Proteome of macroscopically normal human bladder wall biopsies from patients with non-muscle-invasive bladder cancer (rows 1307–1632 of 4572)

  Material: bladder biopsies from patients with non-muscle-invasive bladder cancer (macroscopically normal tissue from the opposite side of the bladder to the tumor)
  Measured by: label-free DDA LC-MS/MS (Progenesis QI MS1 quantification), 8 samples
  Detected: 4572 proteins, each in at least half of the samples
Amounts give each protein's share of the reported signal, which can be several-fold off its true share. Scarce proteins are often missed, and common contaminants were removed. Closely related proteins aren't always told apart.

1307. FLII (Protein flightless-1 homolog) [Q13045] | 41 ppm
1308. RPL35A (Large ribosomal subunit protein eL33) [P18077] | 41 ppm
1309. RDX (Radixin) [P35241] | 40 ppm
1310. PPP1R14A (Protein phosphatase 1 regulatory subunit 14A) [Q96A00] | 40 ppm
1311. SEC31A (Protein transport protein Sec31A) [O94979] | 40 ppm
1312. PIN1 (Peptidyl-prolyl cis-trans isomerase NIMA-interacting 1) [Q13526] | 40 ppm
1313. SPTA1 (Spectrin alpha chain, erythrocytic 1) [P02549] | 40 ppm
1314. ASPN (Asporin) [Q9BXN1] | 40 ppm
1315. NFKB1 (Nuclear factor NF-kappa-B p105 subunit) [P19838] | 40 ppm
1316. PPP1R7 (Protein phosphatase 1 regulatory subunit 7) [Q15435] | 40 ppm
1317. ARL1 (ADP-ribosylation factor-like protein 1) [P40616] | 40 ppm
1318. SH3GLB1 (Endophilin-B1) [Q9Y371] | 40 ppm
1319. DEK (Protein DEK) [P35659] | 40 ppm
1320. SERPIND1 (Heparin cofactor 2) [P05546] | 40 ppm
1321. MTHFD1 (C-1-tetrahydrofolate synthase, cytoplasmic) [P11586] | 40 ppm
1322. CTSZ (Cathepsin Z) [Q9UBR2] | 40 ppm
1323. RPL29 (Large ribosomal subunit protein eL29) [P47914] | 40 ppm
1324. MCCC2 (Methylcrotonoyl-CoA carboxylase beta chain, mitochondrial) [Q9HCC0] | 40 ppm
1325. IAH1 (Isoamyl acetate-hydrolyzing esterase 1 homolog) [Q2TAA2] | 40 ppm
1326. RBM39 (RNA-binding protein 39) [Q14498] | 40 ppm
1327. PTPRC (Receptor-type tyrosine-protein phosphatase C) [P08575] | 40 ppm
1328. PCP4 (Calmodulin regulator protein PCP4) [P48539] | 40 ppm
1329. HNRNPUL1 (Heterogeneous nuclear ribonucleoprotein U-like protein 1) [Q9BUJ2] | 39 ppm
1330. PITHD1 (PITH domain-containing protein 1) [Q9GZP4] | 39 ppm
1331. UPK2 (Uroplakin-2) [O00526] | 39 ppm
1332. C8B (Complement component C8 beta chain) [P07358] | 39 ppm
1333. ATP6V1B1 (V-type proton ATPase subunit B, kidney isoform) [P15313] | 39 ppm
1334. ACADM (Medium-chain specific acyl-CoA dehydrogenase, mitochondrial) [P11310] | 39 ppm
1335. THBS1 (Thrombospondin-1) [P07996] | 39 ppm
1336. ACLY (ATP-citrate synthase) [P53396] | 39 ppm
1337. PSMD14 (26S proteasome non-ATPase regulatory subunit 14) [O00487] | 39 ppm
1338. SFXN3 (Sideroflexin-3) [Q9BWM7] | 39 ppm
1339. RPL32 (Large ribosomal subunit protein eL32) [P62910] | 39 ppm
1340. HCLS1 (Hematopoietic lineage cell-specific protein) [P14317] | 39 ppm
1341. NUP93 (Nuclear pore complex protein Nup93) [Q8N1F7] | 39 ppm
1342. EIF3K (Eukaryotic translation initiation factor 3 subunit K) [Q9UBQ5] | 39 ppm
1343. COL4A5 (Collagen alpha-5(IV) chain) [P29400] | 38 ppm
1344. FLOT2 (Flotillin-2) [Q14254] | 38 ppm
1345. SNX6 (Sorting nexin-6) [Q9UNH7] | 38 ppm
1346. AEBP1 (Adipocyte enhancer-binding protein 1) [Q8IUX7] | 38 ppm
1347. RUVBL2 (RuvB-like 2) [Q9Y230] | 38 ppm
1348. G3BP1 (Ras GTPase-activating protein-binding protein 1) [Q13283] | 38 ppm
1349. COPS4 (COP9 signalosome complex subunit 4) [Q9BT78] | 38 ppm
1350. CDV3 (Protein CDV3 homolog) [Q9UKY7] | 38 ppm
1351. PSMC1/AFG2A (26S proteasome regulatory subunit 4) [P62191] | 38 ppm
1352. ETHE1 (Persulfide dioxygenase ETHE1, mitochondrial) [O95571] | 38 ppm
1353. ALDH6A1 (Methylmalonate-semialdehyde/malonate-semialdehyde dehydrogenase [acylating], mitochondrial) [Q02252] | 38 ppm
1354. MT-ATP6 (ATP synthase F(0) complex subunit a) [P00846] | 38 ppm
1355. NUDC (Nuclear migration protein nudC) [Q9Y266] | 38 ppm
1356. POFUT1 (GDP-fucose protein O-fucosyltransferase 1) [Q9H488] | 38 ppm
1357. SNX1 (Sorting nexin-1) [Q13596] | 38 ppm
1358. PRKACB (cAMP-dependent protein kinase catalytic subunit beta) [P22694] | 38 ppm
1359. STOML2 (Stomatin-like protein 2, mitochondrial) [Q9UJZ1] | 38 ppm
1360. CPVL (Probable serine carboxypeptidase CPVL) [Q9H3G5] | 38 ppm
1361. UQCRFS1 (Cytochrome b-c1 complex subunit Rieske, mitochondrial) [P47985] | 38 ppm
1362. PNN (Pinin) [Q9H307] | 38 ppm
1363. KTN1 (Kinectin) [Q86UP2] | 38 ppm
1364. ELAVL1 (ELAV-like protein 1) [Q15717] | 37 ppm
1365. NIT2 (Omega-amidase NIT2) [Q9NQR4] | 37 ppm
1366. PSMB10 (Proteasome subunit beta type-10) [P40306] | 37 ppm
1367. AIMP1 (Aminoacyl tRNA synthase complex-interacting multifunctional protein 1) [Q12904] | 37 ppm
1368. SARS1 (Serine--tRNA ligase, cytoplasmic) [P49591] | 37 ppm
1369. HEXB/POGLUT2 (Beta-hexosaminidase subunit beta) [P07686] | 37 ppm
1370. QRICH1 (Transcriptional regulator QRICH1) [Q2TAL8] | 37 ppm
1371. ENAH (Protein enabled homolog) [Q8N8S7] | 37 ppm
1372. PAK2 (Serine/threonine-protein kinase PAK 2) [Q13177] | 37 ppm
1373. UQCR10 (Cytochrome b-c1 complex subunit 9) [Q9UDW1] | 37 ppm
1374. GSS (Glutathione synthetase) [P48637] | 37 ppm
1375. ROCK2 (Rho-associated protein kinase 2) [O75116] | 37 ppm
1376. SRP9 (Signal recognition particle 9 kDa protein) [P49458] | 37 ppm
1377. AP2A2 (AP-2 complex subunit alpha-2) [O94973] | 37 ppm
1378. CSE1L (Exportin-2) [P55060] | 37 ppm
1379. FAU (Ubiquitin-like FUBI-ribosomal protein eS30 fusion protein) [P62861] | 37 ppm
1380. SNRPE (Small nuclear ribonucleoprotein E) [P62304] | 37 ppm
1381. PITPNA/ZNF662 (Phosphatidylinositol transfer protein alpha isoform) [Q00169] | 37 ppm
1382. NDUFA13 (NADH dehydrogenase [ubiquinone] 1 alpha subcomplex subunit 13) [Q9P0J0] | 37 ppm
1383. SLC3A2 (Amino acid transporter heavy chain SLC3A2) [P08195] | 37 ppm
1384. NNMT (Nicotinamide N-methyltransferase) [P40261] | 37 ppm
1385. PRMT1 (Protein arginine N-methyltransferase 1) [Q99873] | 37 ppm
1386. RPS21 (Small ribosomal subunit protein eS21) [P63220] | 37 ppm
1387. DHRS7 (Dehydrogenase/reductase SDR family member 7) [Q9Y394] | 36 ppm
1388. ATP6V1B2 (V-type proton ATPase subunit B, brain isoform) [P21281] | 36 ppm
1389. FMOD (Fibromodulin) [Q06828] | 36 ppm
1390. TAF15 (TATA-binding protein-associated factor 2N) [Q92804] | 36 ppm
1391. HRAS (GTPase HRas) [P01112] | 36 ppm
1392. GM2A (Ganglioside GM2 activator) [P17900] | 36 ppm
1393. ACOX1 (Peroxisomal acyl-coenzyme A oxidase 1) [Q15067] | 36 ppm
1394. TMED7 (Transmembrane emp24 domain-containing protein 7) [Q9Y3B3] | 36 ppm
1395. PDCD10 (Programmed cell death protein 10) [Q9BUL8] | 36 ppm
1396. ACTR3B (Actin-related protein 3B) [Q9P1U1] | 36 ppm
1397. SSH3 (Protein phosphatase Slingshot homolog 3) [Q8TE77] | 36 ppm
1398. PIGR (Polymeric immunoglobulin receptor) [P01833] | 36 ppm
1399. DCPS (m7GpppX diphosphatase) [Q96C86] | 36 ppm
1400. SEC24C (Protein transport protein Sec24C) [P53992] | 36 ppm
1401. GBE1 (1,4-alpha-glucan-branching enzyme) [Q04446] | 36 ppm
1402. TRAP1 (Heat shock protein 75 kDa, mitochondrial) [Q12931] | 36 ppm
1403. MAT2B (Methionine adenosyltransferase 2 subunit beta) [Q9NZL9] | 36 ppm
1404. EIF2S3 (Eukaryotic translation initiation factor 2 subunit 3) [P41091] | 36 ppm
1405. DMD (Dystrophin) [P11532] | 35 ppm
1406. HAAO (3-hydroxyanthranilate 3,4-dioxygenase) [P46952] | 35 ppm
1407. PNP (Purine nucleoside phosphorylase) [P00491] | 35 ppm
1408. UBA2 (SUMO-activating enzyme subunit 2) [Q9UBT2] | 35 ppm
1409. SPCS2 (Signal peptidase complex subunit 2) [Q15005] | 35 ppm
1410. LGMN (Legumain) [Q99538] | 35 ppm
1411. IMPA1 (Inositol monophosphatase 1) [P29218] | 35 ppm
1412. CTBP1 (C-terminal-binding protein 1) [Q13363] | 35 ppm
1413. SKIC8 (Superkiller complex protein 8) [Q9GZS3] | 35 ppm
1414. CRKL (Crk-like protein) [P46109] | 35 ppm
1415. PRNP (Major prion protein) [P04156] | 35 ppm
1416. PIP4K2A/PIP4K2B (Phosphatidylinositol 5-phosphate 4-kinase type-2 alpha) [P48426] | 35 ppm
1417. SNX9 (Sorting nexin-9) [Q9Y5X1] | 35 ppm
1418. STMN1/STMN2 (Stathmin) [P16949] | 35 ppm
1419. SNX3 (Sorting nexin-3) [O60493] | 35 ppm
1420. PICALM (Phosphatidylinositol-binding clathrin assembly protein) [Q13492] | 35 ppm
1421. DDX6 (Probable ATP-dependent RNA helicase DDX6) [P26196] | 35 ppm
1422. ME2 (NAD-dependent malic enzyme, mitochondrial) [P23368] | 35 ppm
1423. GMFG (Glia maturation factor gamma) [O60234] | 35 ppm
1424. HDGFL3 (Hepatoma-derived growth factor-related protein 3) [Q9Y3E1] | 35 ppm
1425. ELOVL1 (Very long chain fatty acid elongase 1) [Q9BW60] | 35 ppm
1426. PSMD7 (26S proteasome non-ATPase regulatory subunit 7) [P51665] | 35 ppm
1427. C1QA (Complement C1q subcomponent subunit A) [P02745] | 35 ppm
1428. TNPO1 (Transportin-1) [Q92973] | 35 ppm
1429. FARSB (Phenylalanine--tRNA ligase beta subunit) [Q9NSD9] | 34 ppm
1430. ADISSP (Adipose-secreted signaling protein) [Q9GZN8] | 34 ppm
1431. COX6C (Cytochrome c oxidase subunit 6C) [P09669] | 34 ppm
1432. IPO5/RANBP6 (Importin-5) [O00410] | 34 ppm
1433. PARP1/MMP15 (Poly [ADP-ribose] polymerase 1) [P09874] | 34 ppm
1434. FAM114A1 (Protein NOXP20) [Q8IWE2] | 34 ppm
1435. RAB5A (Ras-related protein Rab-5A) [P20339] | 34 ppm
1436. PUF60 (Poly(U)-binding-splicing factor PUF60) [Q9UHX1] | 34 ppm
1437. EMC1 (ER membrane protein complex subunit 1) [Q8N766] | 34 ppm
1438. NDUFS2 (NADH dehydrogenase [ubiquinone] iron-sulfur protein 2, mitochondrial) [O75306] | 34 ppm
1439. DYNC1LI2 (Cytoplasmic dynein 1 light intermediate chain 2) [O43237] | 34 ppm
1440. PSMD8 (26S proteasome non-ATPase regulatory subunit 8) [P48556] | 34 ppm
1441. MARS1 (Methionine--tRNA ligase, cytoplasmic) [P56192] | 34 ppm
1442. CBR3 (Carbonyl reductase [NADPH] 3) [O75828] | 34 ppm
1443. PLBD1 (Phospholipase B-like 1) [Q6P4A8] | 34 ppm
1444. GYS1/GYS2 (Glycogen [starch] synthase, muscle) [P13807] | 34 ppm
1445. TMEM165 (Putative divalent cation/proton antiporter TMEM165) [Q9HC07] | 34 ppm
1446. SNX12 (Sorting nexin-12) [Q9UMY4] | 34 ppm
1447. PACSIN2 (Protein kinase C and casein kinase substrate in neurons protein 2) [Q9UNF0] | 34 ppm
1448. SGCD (Delta-sarcoglycan) [Q92629] | 34 ppm
1449. U2AF1 (Splicing factor U2AF 35 kDa subunit) [Q01081] | 34 ppm
1450. TUBB3 (Tubulin beta-3 chain) [Q13509] | 34 ppm
1451. VARS1 (Valine--tRNA ligase) [P26640] | 33 ppm
1452. ENOPH1 (Enolase-phosphatase E1) [Q9UHY7] | 33 ppm
1453. SRSF10 (Serine/arginine-rich splicing factor 10) [O75494] | 33 ppm
1454. ARMT1 (Damage-control phosphatase ARMT1) [Q9H993] | 33 ppm
1455. HSPB8 (Heat shock protein beta-8) [Q9UJY1] | 33 ppm
1456. EIF3D (Eukaryotic translation initiation factor 3 subunit D) [O15371] | 33 ppm
1457. OPLAH (5-oxoprolinase) [O14841] | 33 ppm
1458. SEPTIN8 (Septin-8) [Q92599] | 33 ppm
1459. PRKAA2 (5'-AMP-activated protein kinase catalytic subunit alpha-2) [P54646] | 33 ppm
1460. PRPF8 (Pre-mRNA-processing-splicing factor 8) [Q6P2Q9] | 33 ppm
1461. MAP2K1 (Dual specificity mitogen-activated protein kinase kinase 1) [Q02750] | 33 ppm
1462. AIP (AH receptor-interacting protein) [O00170] | 33 ppm
1463. EPS15L1 (Epidermal growth factor receptor substrate 15-like 1) [Q9UBC2] | 33 ppm
1464. ITGAV (Integrin alpha-V) [P06756] | 33 ppm
1465. C8G (Complement component C8 gamma chain) [P07360] | 33 ppm
1466. EIF3B (Eukaryotic translation initiation factor 3 subunit B) [P55884] | 33 ppm
1467. DDI2 (Protein DDI1 homolog 2) [Q5TDH0] | 33 ppm
1468. MYO6 (Unconventional myosin-VI) [Q9UM54] | 32 ppm
1469. BPGM (Bisphosphoglycerate mutase) [P07738] | 32 ppm
1470. LIMA1 (LIM domain and actin-binding protein 1) [Q9UHB6] | 32 ppm
1471. SLC25A1 (Tricarboxylate transport protein, mitochondrial) [P53007] | 32 ppm
1472. PRKCD (Protein kinase C delta type) [Q05655] | 32 ppm
1473. CAMK2D (Calcium/calmodulin-dependent protein kinase type II subunit delta) [Q13557] | 32 ppm
1474. CDH13 (Cadherin-13) [P55290] | 32 ppm
1475. COQ9 (Ubiquinone biosynthesis protein COQ9, mitochondrial) [O75208] | 32 ppm
1476. CSPG4 (Chondroitin sulfate proteoglycan 4) [Q6UVK1] | 32 ppm
1477. EIF1B (Eukaryotic translation initiation factor 1b) [O60739] | 32 ppm
1478. USO1 (General vesicular transport factor p115) [O60763] | 32 ppm
1479. SAFB (Scaffold attachment factor B1) [Q15424] | 32 ppm
1480. NDUFV2 (NADH dehydrogenase [ubiquinone] flavoprotein 2, mitochondrial) [P19404] | 32 ppm
1481. ENDOD1 (Endonuclease domain-containing 1 protein) [O94919] | 32 ppm
1482. EIF3F (Eukaryotic translation initiation factor 3 subunit F) [O00303] | 32 ppm
1483. PSMB8 (Proteasome subunit beta type-8) [P28062] | 32 ppm
1484. VPS13C (Intermembrane lipid transfer protein VPS13C) [Q709C8] | 32 ppm
1485. FDPS (Farnesyl pyrophosphate synthase) [P14324] | 32 ppm
1486. HNRNPA1 (Heterogeneous nuclear ribonucleoprotein A1) [P09651] | 31 ppm
1487. CNTN1 (Contactin-1) [Q12860] | 31 ppm
1488. C1S (Complement C1s subcomponent) [P09871] | 31 ppm
1489. SNX2 (Sorting nexin-2) [O60749] | 31 ppm
1490. NPLOC4 (Nuclear protein localization protein 4 homolog) [Q8TAT6] | 31 ppm
1491. ETF1 (Eukaryotic peptide chain release factor subunit 1) [P62495] | 31 ppm
1492. PTGES2 (Prostaglandin E synthase 2) [Q9H7Z7] | 31 ppm
1493. ACSL1 (Long-chain-fatty-acid--CoA ligase 1) [P33121] | 31 ppm
1494. HSD17B11 (Estradiol 17-beta-dehydrogenase 11) [Q8NBQ5] | 31 ppm
1495. ENG (Endoglin) [P17813] | 31 ppm
1496. ITGB4 (Integrin beta-4) [P16144] | 31 ppm
1497. NUCB1 (Nucleobindin-1) [Q02818] | 31 ppm
1498. TLN2 (Talin-2) [Q9Y4G6] | 31 ppm
1499. MAPRE2 (Microtubule-associated protein RP/EB family member 2) [Q15555] | 31 ppm
1500. RPA1 (Replication protein A 70 kDa DNA-binding subunit) [P27694] | 31 ppm
1501. GARS1 (Glycine--tRNA ligase) [P41250] | 31 ppm
1502. DDTL (D-dopachrome decarboxylase-like protein) [A6NHG4] | 31 ppm
1503. RBP1 (Retinol-binding protein 1) [P09455] | 31 ppm
1504. BZW1 (eIF5-mimic protein 2) [Q7L1Q6] | 31 ppm
1505. APPL1 (DCC-interacting protein 13-alpha) [Q9UKG1] | 31 ppm
1506. NEXN (Nexilin) [Q0ZGT2] | 31 ppm
1507. FAM98B (Protein FAM98B) [Q52LJ0] | 31 ppm
1508. ELOB (Elongin-B) [Q15370] | 31 ppm
1509. ACAA1 (3-ketoacyl-CoA thiolase, peroxisomal) [P09110] | 31 ppm
1510. LRP1 (Prolow-density lipoprotein receptor-related protein 1) [Q07954] | 31 ppm
1511. UFM1 (Ubiquitin-fold modifier 1) [P61960] | 31 ppm
1512. CORO7 (Coronin-7) [P57737] | 30 ppm
1513. PSCA (Prostate stem cell antigen) [O43653] | 30 ppm
1514. PCOLCE (Procollagen C-endopeptidase enhancer 1) [Q15113] | 30 ppm
1515. ALDH16A1 (Aldehyde dehydrogenase family 16 member A1) [Q8IZ83] | 30 ppm
1516. QDPR (Dihydropteridine reductase) [P09417] | 30 ppm
1517. ITGB2 (Integrin beta-2) [P05107] | 30 ppm
1518. ERGIC1 (Endoplasmic reticulum-Golgi intermediate compartment protein 1) [Q969X5] | 30 ppm
1519. PSMA3 (Proteasome subunit alpha type-3) [P25788] | 30 ppm
1520. MANF (Mesencephalic astrocyte-derived neurotrophic factor) [P55145] | 30 ppm
1521. MYH14/CCDC18 (Myosin-14) [Q7Z406] | 30 ppm
1522. ESYT2 (Extended synaptotagmin-2) [A0FGR8] | 30 ppm
1523. ACTL6A (Actin-like protein 6A) [O96019] | 30 ppm
1524. EML1 (Echinoderm microtubule-associated protein-like 1) [O00423] | 30 ppm
1525. EIF2S2 (Eukaryotic translation initiation factor 2 subunit 2) [P20042] | 30 ppm
1526. MCU (Calcium uniporter protein, mitochondrial) [Q8NE86] | 30 ppm
1527. VAPB (Vesicle-associated membrane protein-associated protein B/C) [O95292] | 30 ppm
1528. ALDH1L1 (Cytosolic 10-formyltetrahydrofolate dehydrogenase) [O75891] | 30 ppm
1529. PEPD (Xaa-Pro dipeptidase) [P12955] | 30 ppm
1530. SF3A1/LINC01560 (Splicing factor 3A subunit 1) [Q15459] | 30 ppm
1531. UBA3 (NEDD8-activating enzyme E1 catalytic subunit) [Q8TBC4] | 30 ppm
1532. NAE1 (NEDD8-activating enzyme E1 regulatory subunit) [Q13564] | 30 ppm
1533. BDH2 (Dehydrogenase/reductase SDR family member 6) [Q9BUT1] | 30 ppm
1534. HMGB2 (High mobility group protein B2) [P26583] | 30 ppm
1535. IST1 (IST1 homolog) [P53990] | 30 ppm
1536. LSM8 (U6 snRNA-associated Sm-like protein LSm8) [O95777] | 30 ppm
1537. CYFIP1 (Cytoplasmic FMR1-interacting protein 1) [Q7L576] | 30 ppm
1538. BHMT (Betaine--homocysteine S-methyltransferase 1) [Q93088] | 30 ppm
1539. SRSF6 (Serine/arginine-rich splicing factor 6) [Q13247] | 30 ppm
1540. LRRC47 (Leucine-rich repeat-containing protein 47) [Q8N1G4] | 30 ppm
1541. CFI (Complement factor I) [P05156] | 29 ppm
1542. LYPLA2 (Acyl-protein thioesterase 2) [O95372] | 29 ppm
1543. HDLBP (Vigilin) [Q00341] | 29 ppm
1544. EPCAM (Epithelial cell adhesion molecule) [P16422] | 29 ppm
1545. TWF1 (Twinfilin-1) [Q12792] | 29 ppm
1546. SRRT (Serrate RNA effector molecule homolog) [Q9BXP5] | 29 ppm
1547. HTRA1 (Serine protease HTRA1) [Q92743] | 29 ppm
1548. DTNA (Dystrobrevin alpha) [Q9Y4J8] | 29 ppm
1549. TMOD1 (Tropomodulin-1) [P28289] | 29 ppm
1550. SNU13 (NHP2-like protein 1) [P55769] | 29 ppm
1551. CD14 (Monocyte differentiation antigen CD14) [P08571] | 29 ppm
1552. CPNE2 (Copine-2) [Q96FN4] | 29 ppm
1553. HPR (Haptoglobin-related protein) [P00739] | 29 ppm
1554. DCTN3 (Dynactin subunit 3) [O75935] | 29 ppm
1555. PSMF1 (Proteasome inhibitor PI31 subunit) [Q92530] | 29 ppm
1556. GART (Trifunctional purine biosynthetic protein adenosine-3) [P22102] | 29 ppm
1557. WFS1 (Wolframin) [O76024] | 29 ppm
1558. SEPTIN6 (Septin-6) [Q14141] | 29 ppm
1559. SFXN1 (Sideroflexin-1) [Q9H9B4] | 29 ppm
1560. COPZ1 (Coatomer subunit zeta-1) [P61923] | 29 ppm
1561. TCERG1 (Transcription elongation regulator 1) [O14776] | 29 ppm
1562. MCCC1 (Methylcrotonoyl-CoA carboxylase subunit alpha, mitochondrial) [Q96RQ3] | 29 ppm
1563. UCHL3 (Ubiquitin carboxyl-terminal hydrolase isozyme L3) [P15374] | 29 ppm
1564. MAP2K3 (Dual specificity mitogen-activated protein kinase kinase 3) [P46734] | 29 ppm
1565. FAHD1 (Oxaloacetate tautomerase FAHD1, mitochondrial) [Q6P587] | 29 ppm
1566. SF3B1 (Splicing factor 3B subunit 1) [O75533] | 28 ppm
1567. LHPP (Phospholysine phosphohistidine inorganic pyrophosphate phosphatase) [Q9H008] | 28 ppm
1568. PRPS1 (Ribose-phosphate pyrophosphokinase 1) [P60891] | 28 ppm
1569. SSRP1 (FACT complex subunit SSRP1) [Q08945] | 28 ppm
1570. CNRIP1 (CB1 cannabinoid receptor-interacting protein 1) [Q96F85] | 28 ppm
1571. ANPEP (Aminopeptidase N) [P15144] | 28 ppm
1572. LARS1 (Leucine--tRNA ligase, cytoplasmic) [Q9P2J5] | 28 ppm
1573. PSMD12 (26S proteasome non-ATPase regulatory subunit 12) [O00232] | 28 ppm
1574. APOOL (MICOS complex subunit MIC27) [Q6UXV4] | 28 ppm
1575. RAB21 (Ras-related protein Rab-21) [Q9UL25] | 28 ppm
1576. RBM8A (RNA-binding protein 8A) [Q9Y5S9] | 28 ppm
1577. PRPF31 (U4/U6 small nuclear ribonucleoprotein Prp31) [Q8WWY3] | 28 ppm
1578. MACF1 (Microtubule-actin cross-linking factor 1, isoforms 1/2/3/4/5) [Q9UPN3] | 28 ppm
1579. HMGA1 (High mobility group protein HMG-I/HMG-Y) [P17096] | 28 ppm
1580. TNKS1BP1 (182 kDa tankyrase-1-binding protein) [Q9C0C2] | 28 ppm
1581. NQO2 (Ribosyldihydronicotinamide dehydrogenase [quinone]) [P16083] | 28 ppm
1582. BST1 (ADP-ribosyl cyclase/cyclic ADP-ribose hydrolase 2) [Q10588] | 28 ppm
1583. DNAJB1 (DnaJ homolog subfamily B member 1) [P25685] | 28 ppm
1584. ANXA8 (Annexin A8) [P13928] | 28 ppm
1585. TAP1 (Antigen peptide transporter 1) [Q03518] | 28 ppm
1586. PTPN11 (Tyrosine-protein phosphatase non-receptor type 11) [Q06124] | 28 ppm
1587. SNRPF (Small nuclear ribonucleoprotein F) [P62306] | 28 ppm
1588. RO60 (RNA-binding protein RO60) [P10155] | 28 ppm
1589. LUC7L2 (Putative RNA-binding protein Luc7-like 2) [Q9Y383] | 28 ppm
1590. RDH11/RDH12 (Retinol dehydrogenase 11) [Q8TC12] | 28 ppm
1591. TMED4 (Transmembrane emp24 domain-containing protein 4) [Q7Z7H5] | 28 ppm
1592. C5 (Complement C5) [P01031] | 28 ppm
1593. QARS1 (Glutamine--tRNA ligase) [P47897] | 28 ppm
1594. PXN (Paxillin) [P49023] | 28 ppm
1595. NOP58 (Nucleolar protein 58) [Q9Y2X3] | 27 ppm
1596. YARS1 (Tyrosine--tRNA ligase, cytoplasmic) [P54577] | 27 ppm
1597. GGT5 (Glutathione hydrolase 5 proenzyme) [P36269] | 27 ppm
1598. TPP2 (Tripeptidyl-peptidase 2) [P29144] | 27 ppm
1599. ADAM10 (Disintegrin and metalloproteinase domain-containing protein 10) [O14672] | 27 ppm
1600. COL5A1 (Collagen alpha-1(V) chain) [P20908] | 27 ppm
1601. PRKCA/PRKCE (Protein kinase C alpha type) [P17252] | 27 ppm
1602. SLC25A12 (Electrogenic aspartate/glutamate antiporter SLC25A12, mitochondrial) [O75746] | 27 ppm
1603. PPP1R12C (Protein phosphatase 1 regulatory subunit 12C) [Q9BZL4] | 27 ppm
1604. NHERF1 (Na(+)/H(+) exchange regulatory cofactor NHE-RF1) [O14745] | 27 ppm
1605. RCC1 (Regulator of chromosome condensation) [P18754] | 27 ppm
1606. STT3B (Dolichyl-diphosphooligosaccharide--protein glycosyltransferase subunit STT3B) [Q8TCJ2] | 27 ppm
1607. NIPSNAP3A (Protein NipSnap homolog 3A) [Q9UFN0] | 27 ppm
1608. DNM1L (Dynamin-1-like protein) [O00429] | 27 ppm
1609. PAXX (Protein PAXX) [Q9BUH6] | 27 ppm
1610. HINT2 (Adenosine 5'-monophosphoramidase HINT2) [Q9BX68] | 27 ppm
1611. IVD (Isovaleryl-CoA dehydrogenase, mitochondrial) [P26440] | 27 ppm
1612. SP140L (Nuclear body protein SP140-like protein) [Q9H930] | 27 ppm
1613. ITGA3 (Integrin alpha-3) [P26006] | 27 ppm
1614. CISD1 (CDGSH iron-sulfur domain-containing protein 1) [Q9NZ45] | 27 ppm
1615. DIABLO (Diablo IAP-binding mitochondrial protein) [Q9NR28] | 27 ppm
1616. TMED1 (Transmembrane emp24 domain-containing protein 1) [Q13445] | 27 ppm
1617. PYCARD (Apoptosis-associated speck-like protein containing a CARD) [Q9ULZ3] | 27 ppm
1618. HDAC1 (Histone deacetylase 1) [Q13547] | 27 ppm
1619. RPA3 (Replication protein A 14 kDa subunit) [P35244] | 27 ppm
1620. SEC61A1 (Protein transport protein Sec61 subunit alpha isoform 1) [P61619] | 27 ppm
1621. AHCYL1 (S-adenosylhomocysteine hydrolase-like protein 1) [O43865] | 27 ppm
1622. COPS3 (COP9 signalosome complex subunit 3) [Q9UNS2] | 27 ppm
1623. MAP1S (Microtubule-associated protein 1S) [Q66K74] | 27 ppm
1624. IFI16 (Gamma-interferon-inducible protein 16) [Q16666] | 26 ppm
1625. S100B (Protein S100-B) [P04271] | 26 ppm
1626. AP2S1 (AP-2 complex subunit sigma) [P53680] | 26 ppm
1627. KPNA4 (Importin subunit alpha-3) [O00629] | 26 ppm
1628. CD63 (CD63 antigen) [P08962] | 26 ppm
1629. UHRF1 (E3 ubiquitin-protein ligase UHRF1) [Q96T88] | 26 ppm
1630. NT5C (5'(3')-deoxyribonucleotidase, cytosolic type) [Q8TCD5] | 26 ppm
1631. SUGT1 (Protein SGT1 homolog) [Q9Y2Z0] | 26 ppm
1632. AFDN (Afadin) [P55196] | 26 ppm